**Arl14epl, ARL14 effector protein-like, Mus musculus**

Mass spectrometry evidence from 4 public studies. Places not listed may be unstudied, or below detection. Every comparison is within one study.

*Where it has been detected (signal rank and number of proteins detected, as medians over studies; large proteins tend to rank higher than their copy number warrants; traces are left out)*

• embryonic stem cells [#3900 of 6300 (2 studies, 2100 to 5600)]

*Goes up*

• zygotene vs leptotene spermatocytes — sorted male germ cells from mouse testis — quantified only in Zygotene (n=3)

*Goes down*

• 72 h of epiblast-like cell induction vs untreated — mouse embryonic stem cells (E14TG2a) differentiated towards epiblast-like cells — quantified only in 0 min (n=4)
• early pachytene vs zygotene spermatocytes — sorted male germ cells from mouse testis — 1.8-fold (n=3)